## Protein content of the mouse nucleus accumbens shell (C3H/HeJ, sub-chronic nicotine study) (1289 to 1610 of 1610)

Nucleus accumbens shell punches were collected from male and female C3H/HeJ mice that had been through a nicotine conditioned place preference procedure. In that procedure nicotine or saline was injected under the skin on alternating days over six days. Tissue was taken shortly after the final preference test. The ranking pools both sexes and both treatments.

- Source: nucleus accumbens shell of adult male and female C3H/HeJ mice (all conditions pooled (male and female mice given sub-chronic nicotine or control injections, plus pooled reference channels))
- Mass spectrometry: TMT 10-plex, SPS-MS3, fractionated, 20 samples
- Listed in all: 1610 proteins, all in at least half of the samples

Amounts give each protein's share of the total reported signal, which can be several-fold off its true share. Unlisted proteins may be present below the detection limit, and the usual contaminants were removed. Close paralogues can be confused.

- Misshapen-like kinase 1 (Mink1) [Q9JM52]  50 ppm
- Acyl-coenzyme A thioesterase THEM4 (Them4) [Q3UUI3]  50 ppm
- Sodium channel regulatory subunit beta-2 (Scn2b) [Q56A07]  49 ppm, detected in 10 of 20
- Ubiquitin-conjugating enzyme E2 D2 (Ube2d2/Ube2d3/Ube2d2b) [P62838]  49 ppm
- Striatin-4 (Strn4) [P58404]  49 ppm
- NADH dehydrogenase [ubiquinone] 1 beta subcomplex subunit 6 (Ndufb6) [Q3UIU2]  49 ppm
- Protein BRICK1 (Brk1) [Q91VR8]  49 ppm, detected in 10 of 20
- Ferrochelatase, mitochondrial (Fech) [P22315]  49 ppm, detected in 10 of 20
- Protein unc-13 homolog A (Unc13a) [Q4KUS2]  49 ppm
- ATP-dependent translocase ABCB1 (Abcb1a/Abcb1b) [P21447]  49 ppm, detected in 16 of 20
- Signal-induced proliferation-associated 1-like protein 1 (Sipa1l1) [Q8C0T5]  49 ppm
- Pre-mRNA-processing factor 19 (Prpf19) [Q99KP6]  49 ppm
- Calcium-regulated heat stable protein 1 (Carhsp1) [Q9CR86]  48 ppm
- Synaptotagmin-7 (Syt7) [Q9R0N7]  48 ppm, detected in 10 of 20
- Centrosomal protein of 170 kDa protein B (Cep170b) [Q80U49]  48 ppm
- Tetratricopeptide repeat protein 29 (Ttc29) [Q80VM3]  48 ppm
- Neurexin-3 (Nrxn3) [Q6P9K9]  48 ppm, detected in 10 of 20
- Small ribosomal subunit protein eS28 (Rps28) [P62858]  48 ppm, detected in 10 of 20
- Adenosine kinase (Adk) [P55264]  48 ppm
- Septin-2 (Septin2) [P42208]  48 ppm
- Phospholipid phosphatase-related protein type 3 (Plppr3) [Q7TPB0]  48 ppm
- Leucine-rich repeat-containing protein 57 (Lrrc57) [Q9D1G5]  48 ppm
- Protein SCAI (Scai) [Q8C8N2]  48 ppm, detected in 10 of 20
- EH domain-containing protein 1 (Ehd1) [Q9WVK4]  47 ppm
- Iron-sulfur cluster assembly enzyme ISCU (Iscu) [Q9D7P6]  47 ppm, detected in 10 of 20
- Flotillin-2 (Flot2) [Q60634]  47 ppm
- Trifunctional enzyme subunit beta, mitochondrial (Hadhb) [Q99JY0]  47 ppm, detected in 19 of 20
- Heterogeneous nuclear ribonucleoprotein L-like (Hnrnpll) [Q921F4]  47 ppm
- ATPase family AAA domain-containing protein 3A (Atad3a) [Q925I1]  47 ppm
- Ran-specific GTPase-activating protein (Ranbp1) [P34022]  47 ppm
- Transmembrane protein 65 (Tmem65) [Q4VAE3]  47 ppm, detected in 13 of 20
- Mitochondrial import inner membrane translocase subunit TIM44 (Timm44) [O35857]  47 ppm, detected in 10 of 20
- Eukaryotic peptide chain release factor GTP-binding subunit ERF3A (Gspt1) [Q8R050]  47 ppm, detected in 10 of 20
- Ras-related protein Rab-5B (Rab5b) [P61021]  47 ppm
- Vesicle transport through interaction with t-SNAREs homolog 1B (Vti1b) [O88384]  46 ppm
- Protein phosphatase 1F (Ppm1f) [Q8CGA0]  46 ppm
- Large ribosomal subunit protein uL4 (Rpl4) [Q9D8E6]  46 ppm
- Proteasomal ubiquitin receptor ADRM1 (Adrm1) [Q9JKV1]  46 ppm
- ADP-ribosylhydrolase ARH1 (Adprh) [P54923]  46 ppm
- Protein MAL2 (Mal2) [Q8BI08]  45 ppm
- Tight junction protein 1 (Tjp1) [P39447]  45 ppm
- Tumor protein D54 (Tpd52l2) [Q9CYZ2]  45 ppm
- Vacuolar protein sorting-associated protein 53 homolog (Vps53) [Q8CCB4]  45 ppm
- Vacuolar protein sorting-associated protein 45 (Vps45) [P97390]  45 ppm
- ATPase GET3 (Get3) [O54984]  44 ppm
- Ran-binding protein 3 (Ranbp3) [Q9CT10]  44 ppm
- Receptor-type tyrosine-protein phosphatase S (Ptprs) [B0V2N1]  44 ppm
- Vacuolar protein-sorting-associated protein 25 (Vps25) [Q9CQ80]  44 ppm
- Protein O-GlcNAcase (Oga) [Q9EQQ9]  44 ppm
- Hypoxia up-regulated protein 1 (Hyou1) [Q9JKR6]  44 ppm, detected in 10 of 20
- AH receptor-interacting protein (Aip) [O08915]  43 ppm
- Stromal membrane-associated protein 2 (Smap2) [Q7TN29]  43 ppm, detected in 10 of 20
- Nuclear distribution protein nudE-like 1 (Ndel1) [Q9ERR1]  43 ppm
- Golgi apparatus protein 1 (Glg1) [Q61543]  42 ppm
- Stomatin-like protein 2, mitochondrial (Stoml2) [Q99JB2]  42 ppm, detected in 10 of 20
- Prefoldin subunit 3 (Vbp1) [P61759]  42 ppm
- Ras-related protein M-Ras (Mras) [O08989]  42 ppm
- F-box only protein 41 (Fbxo41) [Q6NS60]  42 ppm
- ELMO domain-containing protein 1 (Elmod1) [Q3V1U8]  42 ppm
- Ethanolamine-phosphate cytidylyltransferase (Pcyt2) [Q922E4]  42 ppm
- Cyclin-G-associated kinase (Gak) [Q99KY4]  42 ppm
- DNA topoisomerase 1 (Top1) [Q04750]  42 ppm
- TBC1 domain family member 24 (Tbc1d24) [Q3UUG6]  42 ppm
- Dedicator of cytokinesis protein 3 (Dock3) [Q8CIQ7]  41 ppm
- Kelch repeat and BTB domain-containing protein 11 (Kbtbd11) [Q8BNW9]  41 ppm
- Eukaryotic translation initiation factor 1 (Eif1/Eif1b) [P48024]  41 ppm, detected in 10 of 20
- Protein arginine N-methyltransferase 1 (Prmt1) [Q9JIF0]  41 ppm
- MAGUK p55 subfamily member 3 (Mpp3) [O88910]  41 ppm
- Regulator of G-protein signaling 10 (Rgs10) [Q9CQE5]  41 ppm, detected in 10 of 20
- RNA-binding protein 25 (Rbm25) [B2RY56]  41 ppm, detected in 10 of 20
- Tetratricopeptide repeat protein 7B (Ttc7b) [E9Q6P5]  41 ppm, detected in 18 of 20
- WAS/WASL-interacting protein family member 3 (Wipf3) [P0C7L0]  41 ppm
- Actin-related protein 10 (Actr10) [Q9QZB7]  41 ppm
- Glycine--tRNA ligase (Gars1) [Q9CZD3]  41 ppm
- Proteasome subunit beta type-4 (Psmb4) [P99026]  40 ppm, detected in 10 of 20
- Acyl carrier protein, mitochondrial (Ndufab1) [Q9CR21]  40 ppm, detected in 19 of 20
- Serine/threonine-protein kinase PAK 3 (Pak3/Pak2) [Q61036]  40 ppm
- Splicing factor 1 (Sf1) [Q64213]  40 ppm
- Vacuolar protein sorting-associated protein 26B (Vps26b) [Q8C0E2]  39 ppm
- Cytoskeleton-associated protein 5 (Ckap5) [A2AGT5]  39 ppm
- Probable proton-coupled zinc antiporter SLC30A3 (Slc30a3) [P97441]  39 ppm
- Desmoplakin (Dsp) [E9Q557]  38 ppm, detected in 11 of 20
- Hepatic and glial cell adhesion molecule (Hepacam) [Q640R3]  38 ppm
- Rap1 GTPase-activating protein 2 (Rap1gap2) [Q5SVL6]  38 ppm
- Ras-related protein Rap-2a (Rap2a) [Q80ZJ1]  38 ppm
- Enoyl-CoA delta isomerase 1, mitochondrial (Eci1) [P42125]  38 ppm, detected in 17 of 20
- PALM2-AKAP2 fusion protein (Pakap) [O54931]  38 ppm
- Tyrosine-protein phosphatase non-receptor type 11 (Ptpn11) [P35235]  38 ppm
- Presequence protease, mitochondrial (Pitrm1) [Q8K411]  38 ppm
- COP9 signalosome complex subunit 7a (Cops7a) [Q9CZ04]  37 ppm
- WD repeat domain phosphoinositide-interacting protein 2 (Wipi2) [Q80W47]  37 ppm
- Oxaloacetate tautomerase Fahd2a, mitochondrial (Fahd2a) [Q3TC72]  37 ppm
- OTU domain-containing protein 7B (Otud7b) [B2RUR8]  37 ppm, detected in 10 of 20
- BTB/POZ domain-containing protein KCTD16 (Kctd16) [Q5DTY9]  37 ppm, detected in 17 of 20
- NADH-cytochrome b5 reductase 3 (Cyb5r3) [Q9DCN2]  37 ppm
- Adenosine 5'-monophosphoramidase HINT2 (Hint2) [Q9D0S9]  37 ppm
- NADH dehydrogenase [ubiquinone] 1 alpha subcomplex subunit 11 (Ndufa11) [Q9D8B4]  37 ppm
- RING finger protein 214 (Rnf214) [Q8BFU3]  37 ppm
- Eukaryotic translation initiation factor 3 subunit A (Eif3a) [P23116]  36 ppm
- Erlin-2 (Erlin2) [Q8BFZ9]  36 ppm, detected in 10 of 20
- Numb-like protein (Numbl) [O08919]  36 ppm, detected in 10 of 20
- BDNF/NT-3 growth factors receptor (Ntrk2/Ntrk3) [P15209]  36 ppm
- Mitochondrial adenyl nucleotide antiporter SLC25A23 (Slc25a23) [Q6GQS1]  36 ppm, detected in 10 of 20
- Rootletin (Crocc) [Q8CJ40]  36 ppm
- Gelsolin (Gsn) [P13020]  36 ppm
- Oligoribonuclease, mitochondrial (Rexo2) [Q9D8S4]  35 ppm
- Xaa-Pro dipeptidase (Pepd) [Q11136]  35 ppm
- Rab3 GTPase-activating protein non-catalytic subunit (Rab3gap2) [Q8BMG7]  35 ppm, detected in 19 of 20
- Leucine zipper transcription factor-like protein 1 (Lztfl1) [Q9JHQ5]  35 ppm, detected in 10 of 20
- Large ribosomal subunit protein bL12m (Mrpl12) [Q9DB15]  35 ppm
- Threonine--tRNA ligase 2, cytoplasmic (Tars3) [Q8BLY2]  35 ppm
- D-aminoacyl-tRNA deacylase 1 (Dtd1) [Q9DD18]  35 ppm
- Capping protein, Arp2/3 and myosin-I linker protein 2 (Carmil2) [Q3V3V9]  35 ppm
- Small ribosomal subunit protein eS4 (Rps4x) [P62702]  34 ppm
- Tripartite motif-containing protein 46 (Trim46) [Q7TNM2]  34 ppm
- Ras and Rab interactor 1 (Rin1) [Q921Q7]  34 ppm
- Mitochondrial import inner membrane translocase subunit Tim8 B (Timm8b) [P62077]  34 ppm
- Transportin-2 (Tnpo2) [Q99LG2]  34 ppm
- Phosphoenolpyruvate carboxykinase [GTP], mitochondrial (Pck2) [Q8BH04]  34 ppm
- Retinol dehydrogenase 14 (Rdh14) [Q9ERI6]  33 ppm, detected in 10 of 20
- Calcium-binding protein 39 (Cab39) [Q06138]  33 ppm
- Cysteine and histidine-rich domain-containing protein 1 (Chordc1) [Q9D1P4]  33 ppm, detected in 18 of 20
- Centrosomal protein of 170 kDa (Cep170) [Q6A065]  33 ppm, detected in 10 of 20
- Probable ATP-dependent RNA helicase DDX17 (Ddx17) [Q501J6]  33 ppm, detected in 19 of 20
- NAD(P)H-hydrate epimerase (Naxe) [Q8K4Z3]  33 ppm
- Charged multivesicular body protein 5 (Chmp5) [Q9D7S9]  33 ppm
- Growth arrest-specific protein 7 (Gas7) [Q60780]  32 ppm
- Vimentin (Vim) [P20152]  32 ppm, detected in 10 of 20
- Leucine-rich repeat-containing protein 4B (Lrrc4b) [P0C192]  32 ppm
- DCN1-like protein 1 (Dcun1d1/Dcun1d2) [Q9QZ73]  32 ppm
- DNA repair nuclease/redox regulator APEX1 (Apex1) [P28352]  32 ppm, detected in 10 of 20
- Quinone oxidoreductase (Cryz) [P47199]  32 ppm
- Sepiapterin reductase (Spr) [Q64105]  31 ppm
- U1 small nuclear ribonucleoprotein C (Snrpc) [Q62241]  31 ppm, detected in 10 of 20
- Epsin-1 (Epn1) [Q80VP1]  31 ppm
- ATP-dependent (S)-NAD(P)H-hydrate dehydratase (Naxd) [Q9CZ42]  31 ppm, detected in 11 of 20
- Protein FAM98B (Fam98b) [Q80VD1]  31 ppm
- Heat shock protein 75 kDa, mitochondrial (Trap1) [Q9CQN1]  31 ppm
- Vacuolar protein sorting-associated protein 51 homolog (Vps51) [Q3UVL4]  31 ppm, detected in 17 of 20
- Alpha-taxilin (Txlna) [Q6PAM1]  30 ppm, detected in 18 of 20
- Isoleucine--tRNA ligase, mitochondrial (Iars2) [Q8BIJ6]  30 ppm
- EPM2A-interacting protein 1 (Epm2aip1) [Q8VEH5]  30 ppm, detected in 10 of 20
- Alpha-2-macroglobulin receptor-associated protein (Lrpap1) [P55302]  30 ppm, detected in 10 of 20
- RAB11-binding protein RELCH (Relch) [Q148V7]  30 ppm, detected in 10 of 20
- Coatomer subunit zeta-1 (Copz1) [P61924]  30 ppm, detected in 10 of 20
- Large ribosomal subunit protein P1 (Rplp1) [P47955]  30 ppm
- Phosphoribosyl pyrophosphate synthase-associated protein 2 (Prpsap2) [Q8R574]  30 ppm
- Inactive hydroxysteroid dehydrogenase-like protein 1 (Hsdl1) [Q8BTX9]  30 ppm
- BAG family molecular chaperone regulator 5 (Bag5) [Q8CI32]  29 ppm, detected in 10 of 20
- Iron-sulfur cluster assembly 1 homolog, mitochondrial (Isca1) [Q9D924]  29 ppm
- Calcium/calmodulin-dependent protein kinase II inhibitor 1 (Camk2n1/Camk2n2) [Q6QWF9]  29 ppm
- Clavesin-1 (Clvs1) [Q9D4C9]  29 ppm
- Protein-tyrosine kinase 2-beta (Ptk2b) [Q9QVP9]  29 ppm
- Microtubule-associated serine/threonine-protein kinase 3 (Mast3) [Q3U214]  29 ppm
- A-type voltage-gated potassium channel KCND2 (Kcnd2) [Q9Z0V2]  29 ppm
- Protein phosphatase methylesterase 1 (Ppme1) [Q8BVQ5]  29 ppm, detected in 10 of 20
- SPARC-like protein 1 (Sparcl1) [P70663]  29 ppm, detected in 17 of 20
- WD repeat-containing protein 37 (Wdr37) [Q8CBE3]  28 ppm
- Calcium uptake protein 3, mitochondrial (Micu3) [Q9CTY5]  28 ppm
- Guanine nucleotide-binding protein G(i) subunit alpha-3 (Gnai3) [Q9DC51]  28 ppm, detected in 10 of 20
- Metabotropic glutamate receptor 3 (Grm3) [Q9QYS2]  28 ppm
- Synapsin-3 (Syn3) [Q8JZP2]  28 ppm
- Oxysterol-binding protein 1 (Osbp) [Q3B7Z2]  28 ppm, detected in 10 of 20
- Splicing factor 3B subunit 1 (Sf3b1) [Q99NB9]  28 ppm
- Ubiquinone biosynthesis protein COQ9, mitochondrial (Coq9) [Q8K1Z0]  27 ppm
- Developmentally-regulated GTP-binding protein 2 (Drg2) [Q9QXB9]  27 ppm
- Tyrosine-protein phosphatase non-receptor type 23 (Ptpn23) [Q6PB44]  27 ppm
- Large ribosomal subunit protein eL22 (Rpl22) [P67984]  27 ppm, detected in 10 of 20
- Neural cell adhesion molecule L1-like protein (Chl1) [P70232]  27 ppm
- Prelamin-A/C (Lmna) [P48678]  27 ppm
- Contactin-associated protein-like 2 (Cntnap2) [Q9CPW0]  26 ppm
- Talin-1 (Tln1) [P26039]  26 ppm
- Rab3 GTPase-activating protein catalytic subunit (Rab3gap1) [Q80UJ7]  26 ppm, detected in 19 of 20
- Phosphatidate cytidylyltransferase, mitochondrial (Tamm41) [Q3TUH1]  26 ppm
- [Pyruvate dehydrogenase (acetyl-transferring)] kinase isozyme 2, mitochondrial (Pdk2) [Q9JK42]  26 ppm
- Importin-5 (Ipo5) [Q8BKC5]  26 ppm
- Glycogen synthase kinase-3 alpha (Gsk3a) [Q2NL51]  26 ppm
- Solute carrier family 2, facilitated glucose transporter member 1 (Slc2a1) [P17809]  26 ppm, detected in 10 of 20
- Small nuclear ribonucleoprotein Sm D3 (Snrpd3) [P62320]  26 ppm
- Plastin-3 (Pls3/Lcp1) [Q99K51]  26 ppm, detected in 10 of 20
- Small ribosomal subunit protein eS21 (Rps21) [Q9CQR2]  25 ppm
- Vigilin (Hdlbp) [Q8VDJ3]  25 ppm
- Exportin-2 (Cse1l) [Q9ERK4]  25 ppm
- SH3 domain-containing kinase-binding protein 1 (Sh3kbp1) [Q8R550]  25 ppm
- Mitogen-activated protein kinase 3 (Mapk3) [Q63844]  25 ppm, detected in 10 of 20
- cAMP-dependent protein kinase type I-alpha regulatory subunit (Prkar1a) [Q9DBC7]  25 ppm
- Coronin-7 (Coro7) [Q9D2V7]  25 ppm
- Acyl-CoA-binding domain-containing protein 6 (Acbd6) [Q9D061]  24 ppm
- Vacuolar protein sorting-associated protein VTA1 homolog (Vta1) [Q9CR26]  24 ppm, detected in 10 of 20
- Ena/VASP-like protein (Evl) [P70429]  24 ppm
- Kinesin light chain 1 (Klc1) [O88447]  24 ppm
- Citron Rho-interacting kinase (Cit) [P49025]  24 ppm
- Serine/threonine-protein phosphatase PGAM5, mitochondrial (Pgam5) [Q8BX10]  24 ppm, detected in 10 of 20
- 2-aminoethanethiol dioxygenase (Ado) [Q6PDY2]  24 ppm, detected in 10 of 20
- Cytohesin-2 (Cyth2/Cyth1/Cyth3) [P63034]  24 ppm, detected in 10 of 20
- Cortactin-binding protein 2 (Cttnbp2) [B9EJA2]  24 ppm, detected in 10 of 20
- 3-oxoacyl-[acyl-carrier-protein] reductase (Cbr4) [Q91VT4]  23 ppm, detected in 10 of 20
- NADH dehydrogenase [ubiquinone] 1 alpha subcomplex assembly factor 2 (Ndufaf2) [Q59J78]  23 ppm
- Secretogranin-1 (Chgb) [P16014]  23 ppm, detected in 10 of 20
- G-protein-signaling modulator 1 (Gpsm1) [Q6IR34]  23 ppm
- Calcium-binding and coiled-coil domain-containing protein 1 (Calcoco1) [Q8CGU1]  23 ppm, detected in 10 of 20
- Sodium-driven chloride bicarbonate exchanger (Slc4a10/Slc4a8) [Q5DTL9]  23 ppm
- Dihydroorotate dehydrogenase (quinone), mitochondrial (Dhodh) [O35435]  23 ppm
- Alpha-1,3/1,6-mannosyltransferase ALG2 (Alg2) [Q9DBE8]  22 ppm
- Coatomer subunit alpha (Copa) [Q8CIE6]  22 ppm, detected in 10 of 20
- Density-regulated protein (Denr) [Q9CQJ6]  22 ppm, detected in 10 of 20
- Ras-related protein Rab-4A (Rab4a) [P56371]  22 ppm
- Integral membrane protein 2C (Itm2c) [Q91VK4]  22 ppm, detected in 10 of 20
- Protein tweety homolog 1 (Ttyh1) [Q9D3A9]  22 ppm
- N-terminal EF-hand calcium-binding protein 1 (Necab1) [Q8BG18]  21 ppm
- Fumarylacetoacetase (Fah) [P35505]  21 ppm
- Very-long-chain (3R)-3-hydroxyacyl-CoA dehydratase 3 (Hacd3) [Q8K2C9]  21 ppm, detected in 10 of 20
- Leucine zipper putative tumor suppressor 1 (Lzts1) [P60853]  21 ppm
- RNA-binding protein Raly (Raly) [Q64012]  21 ppm, detected in 10 of 20
- Cytoplasmic aconitate hydratase (Aco1) [P28271]  21 ppm, detected in 10 of 20
- Mitochondrial import receptor subunit TOM40 homolog (Tomm40) [Q9QYA2]  21 ppm, detected in 10 of 20
- Apoptosis inhibitor 5 (Api5) [O35841]  21 ppm
- E3 ubiquitin-protein ligase UBR4 (Ubr4) [A2AN08]  20 ppm, detected in 19 of 20
- Omega-amidase NIT2 (Nit2) [Q9JHW2]  20 ppm, detected in 10 of 20
- BCAS3 microtubule associated cell migration factor (Bcas3) [Q8CCN5]  20 ppm
- Peptidyl-tRNA hydrolase 2, mitochondrial (Ptrh2) [Q8R2Y8]  20 ppm
- Casein kinase II subunit alpha' (Csnk2a2) [O54833]  20 ppm, detected in 10 of 20
- Voltage-dependent calcium channel subunit alpha-2/delta-2 (Cacna2d2) [Q6PHS9]  20 ppm
- SH3 and multiple ankyrin repeat domains protein 2 (Shank2) [Q80Z38]  20 ppm, detected in 10 of 20
- Coatomer subunit gamma-2 (Copg2) [Q9QXK3]  19 ppm, detected in 10 of 20
- Importin subunit alpha-4 (Kpna3) [O35344]  19 ppm, detected in 10 of 20
- Host cell factor 1 (Hcfc1) [Q61191]  19 ppm, detected in 10 of 20
- Triple functional domain protein (Trio/Kalrn) [Q0KL02]  19 ppm, detected in 10 of 20
- Connector enhancer of kinase suppressor of ras 2 (Cnksr2) [Q80YA9]  19 ppm
- 26S proteasome non-ATPase regulatory subunit 1 (Psmd1) [Q3TXS7]  19 ppm
- Anamorsin (Ciapin1) [Q8WTY4]  19 ppm
- Methylcrotonoyl-CoA carboxylase subunit alpha, mitochondrial (Mccc1) [Q99MR8]  19 ppm
- L-2-hydroxyglutarate dehydrogenase, mitochondrial (L2hgdh) [Q91YP0]  19 ppm, detected in 10 of 20
- Microtubule-associated protein 1S (Map1s) [Q8C052]  18 ppm, detected in 10 of 20
- Purine nucleoside phosphorylase (Pnp) [P23492]  18 ppm
- Eukaryotic translation initiation factor 4 gamma 2 (Eif4g2) [Q62448]  18 ppm, detected in 10 of 20
- Syntaxin-7 (Stx7) [O70439]  18 ppm
- Leucine-rich repeat-containing protein 47 (Lrrc47) [Q505F5]  17 ppm
- Neuroligin-3 (Nlgn3) [Q8BYM5]  17 ppm, detected in 10 of 20
- Trafficking protein particle complex subunit 3 (Trappc3) [O55013]  17 ppm, detected in 10 of 20
- Inverted formin-2 (Inf2) [Q0GNC1]  17 ppm, detected in 10 of 20
- Tyrosine-protein phosphatase non-receptor type 9 (Ptpn9) [O35239]  17 ppm, detected in 10 of 20
- Coatomer subunit beta (Copb1) [Q9JIF7]  17 ppm, detected in 10 of 20
- Gigaxonin (Gan) [Q8CA72]  17 ppm, detected in 19 of 20
- Peptidyl-prolyl cis-trans isomerase FKBP8 (Fkbp8) [O35465]  16 ppm
- Fibronectin type III and SPRY domain-containing protein 1 (Fsd1) [Q7TPM6]  16 ppm
- m7GpppX diphosphatase (Dcps) [Q9DAR7]  16 ppm, detected in 10 of 20
- Glycogen phosphorylase, muscle form (Pygm) [Q9WUB3]  16 ppm
- [Pyruvate dehydrogenase [acetyl-transferring]]-phosphatase 1, mitochondrial (Pdp1) [Q3UV70]  16 ppm, detected in 10 of 20
- Endoplasmic reticulum-Golgi intermediate compartment protein 1 (Ergic1) [Q9DC16]  16 ppm, detected in 10 of 20
- N-alpha-acetyltransferase 15, NatA auxiliary subunit (Naa15) [Q80UM3]  16 ppm, detected in 10 of 20
- Serine/threonine-protein kinase MARK1 (Mark1/Mark3) [Q8VHJ5]  16 ppm, detected in 10 of 20
- Membrane-associated guanylate kinase, WW and PDZ domain-containing protein 2 (Magi2) [Q9WVQ1]  16 ppm, detected in 10 of 20
- Alpha-1-antitrypsin 1-2 (Serpina1b/Serpina1c/Serpina1e/…) [P22599]  15 ppm
- Putative adenosylhomocysteinase 3 (Ahcyl2) [Q68FL4]  15 ppm
- Adenylate kinase isoenzyme 5 (Ak5) [Q920P5]  15 ppm
- Trans-1,2-dihydrobenzene-1,2-diol dehydrogenase (Dhdh) [Q9DBB8]  15 ppm
- MAP kinase-activating death domain protein (Madd) [Q80U28]  15 ppm, detected in 10 of 20
- Enolase-phosphatase E1 (Enoph1) [Q8BGB7]  15 ppm, detected in 10 of 20
- 26S proteasome non-ATPase regulatory subunit 6 (Psmd6) [Q99JI4]  14 ppm
- Serine/threonine-protein kinase LMTK2 (Lmtk2) [Q3TYD6]  14 ppm
- Mitochondrial fission regulator 1-like (Mtfr1l) [Q9CWE0]  14 ppm
- Tropomodulin-1 (Tmod1) [P49813]  14 ppm, detected in 10 of 20
- Intersectin-1 (Itsn1) [Q9Z0R4]  14 ppm, detected in 10 of 20
- Multifunctional methyltransferase subunit TRM112-like protein (Trmt112) [Q9DCG9]  13 ppm, detected in 10 of 20
- Cilia- and flagella-associated protein 36 (Cfap36) [Q8C6E0]  13 ppm
- Large proline-rich protein BAG6 (Bag6) [Q9Z1R2]  13 ppm, detected in 10 of 20
- Rap guanine nucleotide exchange factor 2 (Rapgef2) [Q8CHG7]  13 ppm
- Arginine--tRNA ligase, cytoplasmic (Rars1) [Q9D0I9]  13 ppm, detected in 10 of 20
- START domain-containing protein 10 (Stard10) [Q9JMD3]  13 ppm, detected in 10 of 20
- Eukaryotic translation initiation factor 4 gamma 1 (Eif4g1) [Q6NZJ6]  13 ppm, detected in 10 of 20
- Unconventional myosin-VIIb (Myo7b) [Q99MZ6]  12 ppm, detected in 10 of 20
- Mitochondrial-processing peptidase subunit beta (Pmpcb) [Q9CXT8]  12 ppm, detected in 19 of 20
- 26S proteasome non-ATPase regulatory subunit 2 (Psmd2) [Q8VDM4]  12 ppm, detected in 10 of 20
- Moesin (Msn) [P26041]  12 ppm, detected in 10 of 20
- Serine/threonine-protein kinase 24 (Stk24/Stk26/Stk25) [Q99KH8]  12 ppm, detected in 10 of 20
- Armadillo repeat-containing protein 6 (Armc6) [Q8BNU0]  12 ppm
- FAD synthase (Flad1) [Q8R123]  12 ppm, detected in 10 of 20
- Catechol O-methyltransferase (Comt) [O88587]  12 ppm
- Serine/threonine-protein phosphatase 6 catalytic subunit (Ppp6c) [Q9CQR6]  11 ppm
- Glutathione S-transferase omega-1 (Gsto1) [O09131]  11 ppm
- DnaJ homolog subfamily B member 6 (Dnajb6/Dnajb7) [O54946]  11 ppm, detected in 10 of 20
- Dystrobrevin alpha (Dtna) [Q9D2N4]  11 ppm, detected in 10 of 20
- Importin-7 (Ipo7) [Q9EPL8]  11 ppm, detected in 10 of 20
- Glutathione peroxidase 1 (Gpx1) [P11352]  11 ppm
- Glutamine amidotransferase-like class 1 domain-containing protein 1 (Gatd1) [Q8BFQ8]  10 ppm, detected in 19 of 20
- [Pyruvate dehydrogenase (acetyl-transferring)] kinase isozyme 3, mitochondrial (Pdk3) [Q922H2]  10 ppm, detected in 10 of 20
- WAS/WASL-interacting protein family member 2 (Wipf2) [Q6PEV3]  10 ppm
- WD repeat-containing protein 54 (Wdr54) [Q9R0D8]  10 ppm, detected in 10 of 20
- Alpha-tubulin N-acetyltransferase 1 (Atat1) [Q8K341]  10 ppm, detected in 17 of 20
- Proteasome subunit beta type-2 (Psmb2) [Q9R1P3]  10 ppm, detected in 10 of 20
- Actin nucleation-promoting factor WASL (Wasl) [Q91YD9]  10 ppm, detected in 18 of 20
- Reticulophagy regulator 2 (Retreg2) [Q6NS82]  10 ppm, detected in 10 of 20
- Proliferation-associated protein 2G4 (Pa2g4) [P50580]  9.9 ppm, detected in 10 of 20
- Baculoviral IAP repeat-containing protein 1a (Naip1) [Q9QWK5]  9.9 ppm, detected in 11 of 20
- Regulation of nuclear pre-mRNA domain-containing protein 1A (Rprd1a) [Q8VDS4]  9.5 ppm, detected in 10 of 20
- CCHC-type zinc finger nucleic acid binding protein (Cnbp) [P53996]  9.2 ppm, detected in 10 of 20
- RIMS-binding protein 2 (Rimbp2) [Q80U40]  9 ppm, detected in 10 of 20
- Dedicator of cytokinesis protein 4 (Dock4) [P59764]  8.9 ppm, detected in 10 of 20
- Rho guanine nucleotide exchange factor 9 (Arhgef9) [Q3UTH8]  8.7 ppm, detected in 10 of 20
- KIF-binding protein (Kifbp) [Q6ZPU9]  8.7 ppm
- Mitochondrial fission factor (Mff) [Q6PCP5]  8.2 ppm, detected in 10 of 20
- Damage-control phosphatase ARMT1 (Armt1) [A6H630]  8.1 ppm, detected in 10 of 20
- Nuclease EXOG, mitochondrial (Exog) [Q8C163]  7.6 ppm, detected in 15 of 20
- E3 ubiquitin-protein ligase HUWE1 (Huwe1) [Q7TMY8]  7.6 ppm, detected in 10 of 20
- Lysophospholipase D GDPD1 (Gdpd1) [Q9CRY7]  7.6 ppm
- IQ motif and SEC7 domain-containing protein 2 (Iqsec2) [Q5DU25]  7.5 ppm
- Very long-chain specific acyl-CoA dehydrogenase, mitochondrial (Acadvl) [P50544]  6.9 ppm
- Pregnancy zone protein (Pzp) [Q61838]  6.9 ppm, detected in 10 of 20
- Astrotactin-1 (Astn1) [Q61137]  6.6 ppm, detected in 17 of 20
- Maleylacetoacetate isomerase (Gstz1) [Q9WVL0]  6.2 ppm, detected in 10 of 20
- Thioredoxin domain-containing protein 17 (Txndc17) [Q9CQM5]  6.2 ppm, detected in 11 of 20
- DNA damage-binding protein 1 (Ddb1) [Q3U1J4]  6.2 ppm
- Sarcolemmal membrane-associated protein (Slmap) [Q3URD3]  6.1 ppm, detected in 10 of 20
- Protein THEM6 (Them6) [Q80ZW2]  5.8 ppm, detected in 10 of 20
- Persulfide dioxygenase ETHE1, mitochondrial (Ethe1) [Q9DCM0]  5.1 ppm, detected in 12 of 20
- BolA-like protein 2 (Bola2) [Q8BGS2]  5 ppm, detected in 10 of 20
- Guanylate kinase (Guk1) [Q64520]  5 ppm, detected in 10 of 20
- Regulator of G-protein signaling 14 (Rgs14) [P97492]  3 ppm, detected in 17 of 20
- FAS-associated factor 2 (Faf2) [Q3TDN2]  2.7 ppm, detected in 14 of 20
- UBX domain-containing protein 1 (Ubxn1) [Q922Y1]  2.2 ppm, detected in 10 of 20
- Target of Myb1 membrane trafficking protein (Tom1) [O88746]  0.52 ppm, detected in 10 of 20